**Glycine max Allene oxide synthase, chloroplastic-like (GLYMA_07G162900)**

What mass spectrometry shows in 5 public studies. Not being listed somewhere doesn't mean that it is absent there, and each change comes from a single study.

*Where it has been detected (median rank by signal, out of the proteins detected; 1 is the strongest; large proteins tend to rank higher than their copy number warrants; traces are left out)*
root	rank 660 of 5500 (1 study)
leaf	rank 1100 of 4500 (2 studies, 710 to 1400)
miso (microbial community with Glycine max)	rank 750 of 1200 (1 study)
radicle	rank 1500 of 3100 (1 study)

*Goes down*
low phosphate vs high phosphate [first trifoliate leaves of soybean (Williams 82) seedlings grown hydroponically]: 1.7-fold (n=3)